Dapper homolog 1 (DACT1), Homo sapiens [Q9NYF0]

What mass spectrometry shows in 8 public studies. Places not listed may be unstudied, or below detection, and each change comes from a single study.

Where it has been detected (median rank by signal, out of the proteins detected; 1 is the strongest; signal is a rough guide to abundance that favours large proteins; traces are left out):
saliva — #420 of 1000 (1 study)

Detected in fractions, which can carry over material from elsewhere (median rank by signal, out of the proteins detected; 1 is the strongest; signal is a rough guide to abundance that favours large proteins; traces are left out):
breast cancer bone metastatic cells, Dact1 condensates — #14 of 1100 (1 study)

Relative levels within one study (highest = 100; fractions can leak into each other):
380 cells 100, COG-LL-319h cells 99, MHH-CALL-3 cells 74, 697 cells 68, down to DND-41 cells 8

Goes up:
day 60 vs day 40, in intact dorsal forebrain-enriched telencephalic organoids grown from human H9 embryonic stem cells: 2.2x (n=3)

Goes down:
day 1 vs day 0 of neuronal differentiation, in H9 human embryonic stem cells differentiating into induced neurons by NGN2 induction: 1.8x (n=2)
day 2 vs day 0 of neuronal differentiation, in H9 human embryonic stem cells differentiating into induced neurons by NGN2 induction: 1.8x (n=2)
day 8 vs day 0 of neuronal differentiation, in H9 human embryonic stem cells differentiating into induced neurons by NGN2 induction: 1.6x (n=2)
day 10 vs day 0 of neuronal differentiation, in H9 human embryonic stem cells differentiating into induced neurons by NGN2 induction: 1.5x (n=2)
day 12 vs day 0 of neuronal differentiation, in H9 human embryonic stem cells differentiating into induced neurons by NGN2 induction: 1.6x (n=2)
A-83-01 vs no inhibitor, both with TGFb, in human LX2 hepatic stellate cells: quantified only in TGFb (n=3)
day 120 vs day 90, in intact dorsal forebrain-enriched telencephalic organoids grown from human H9 embryonic stem cells: 1.4x (n=3)

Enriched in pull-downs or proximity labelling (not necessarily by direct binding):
EGFP-MAST1 truncation mast116 pull-down vs EGFP alone, in GFP-Trap pull-downs from human HEK293 cells overexpressing EGFP-tagged constructs: quantified only in MAST1 trunc 116 (n=3)
EGFP-MAST1 truncation mast168 pull-down vs EGFP alone, in GFP-Trap pull-downs from human HEK293 cells overexpressing EGFP-tagged constructs: quantified only in MAST1 trunc 168 (n=3)

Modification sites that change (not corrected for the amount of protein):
S485 phosphorylation (Q9NYF0): DYRK1B-SFB overexpression (doxycycline, 36 h) vs DYRK1B control line, in human RPE1 epithelial cells: 1.7x lower (n=2)